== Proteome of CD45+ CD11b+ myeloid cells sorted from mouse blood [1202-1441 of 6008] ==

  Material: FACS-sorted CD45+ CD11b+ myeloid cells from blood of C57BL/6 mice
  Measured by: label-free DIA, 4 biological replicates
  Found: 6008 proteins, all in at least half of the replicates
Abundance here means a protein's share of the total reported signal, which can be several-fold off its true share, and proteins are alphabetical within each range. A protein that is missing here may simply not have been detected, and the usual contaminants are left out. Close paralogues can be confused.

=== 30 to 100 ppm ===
Abcd1; Abracl; Acat1; Aco1; Add1; Adh5; Agps; Akr1c21; Aldh16a1; Aldh18a1; Ano6; Ap1m1; Ap2a1; Ap2b1; Arhgap27; Arl8a; Arrb2; As3mt; Atad1; Atp1a1; Atp1b3; Atp6v1b2; B4gat1; Blvrb; Bzw1; C5ar1.
Cacybp; Cbx1; Cbx5; Cdc16; Cdipt; Cetn2; Cgas; Cilp2; Clec12a; Clint1; Cog3; Col4a1; Comt; Creb1; Creg1; Crispld2; Cxcr2; Dcps; Ddx17; Ddx42; Dhrs7; Diaph1; Dido1; Dkc1; Dnaja1; Dnajc8.
Dnm1l; Dock11; Dpys; Dync1i2; Eef1d; Ehbp1l1; Ehd3; Eif2ak2; Eif3m; Eif4e; Eif4g1; Eml2; Epb41; Etf1; Exosc9; Ext2; Fam107b; Fcgr1; Fdps; Fes; Fth1; Ganc; Gapvd1; Gars1; Gatd3; Gbe1.
Gimap8; Glrx; Golim4; H2-Ab1; Hadh; Hadha; Hdhd2; Hk1; Hspa14; Hspa2; Hspe1; Hspg2; Ifi205a; Ifitm6; Ikzf1; Il1rap; Il36g; Ilf2; Itch; Itih5; Kif21b; Lig1; Limd2; Lmnb2; Lrrc47; Lrrfip1.
Man1a1; Manba; Map2k2; Mbnl1; Mbnl3; Mcm7; Mlkl; Mmp2; Mogs; Mrgbp; Mrpl47; Mtrex; Myd88; Naga; Napsa; Nckap1l; Ncor1; Ndst1; Ndufs2; Nipbl; Nipsnap3b; Npc2; Nrbp1; Nudt21; Nup153; Nup160.
Nup93; Nup98; Odr4; Ogfr; Oit3; Pabpn1; Pacs1; Pacsin2; Padi2; Pafah1b2; Patl1; Pdia4; Pear1; Pfkfb3; Pfkl; Pin4; Pip4k2a; Plxna4; Prg4; Prkacb; Prodh; Prps2; Psmd5; Ptgr2; Ptgr3; Ptrh2.
Pxk; Rab18; Rab3gap1; Rab44; Rab5b; Rab9a; Rap1a; Rbm22; Rcc2; Rdh12; Reep5; Ripor2; Rock1; Rpl19; Rpl36; Rprd1b; Rps21; Rps24; Rps6ka3; Rptor; Rragc; Rtn4; Scly; Sec23a; Sema4b; Septin2.
Serbp1; Serpinb6b; Serpine2; Sf3a1; Sf3b6; Sh3gl1; Shcbp1; Skap2; Slc25a1; Slc25a11; Slfn1; Sltm; Smad3; Smarcd1; Snap23; Snx4; Snx5; Snx9; Soat1; Sorl1; Sp100; Spcs1; Spcs3; Srrm1; Srrm2; Ssr4.
Ssrp1; Stat3; Stmn1; Sucla2; Sugt1; Supt5h; Syf2; Tmem14c; Tmx1; Top2b; Tpmt; Tpr; Trnt1; Tubgcp2; U2af1; U2af2; Uba5; Ube2m; Ube2v2; Ufd1; Ugdh; Uhrf2; Usp19; Usp5; Vapa; Vav3.
Vezf1; Vwf; Was; Wasf2; Wdfy4; Wdr11.